Title: Canis lupus DPYD Dihydropyrimidine dehydrogenase

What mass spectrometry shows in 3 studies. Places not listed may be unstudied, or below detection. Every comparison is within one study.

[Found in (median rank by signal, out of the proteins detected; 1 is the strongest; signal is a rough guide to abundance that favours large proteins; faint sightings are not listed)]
- mammary tumor — #1100 of 2000 (1 study)
- endothelial colony-forming cells — #3100 of 7200 (1 study)

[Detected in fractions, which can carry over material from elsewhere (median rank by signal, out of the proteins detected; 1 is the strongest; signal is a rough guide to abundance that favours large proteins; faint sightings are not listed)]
- jejunum, mucus — #920 of 3500 (1 study)
- duodenum, mucus — #910 of 3300 (1 study)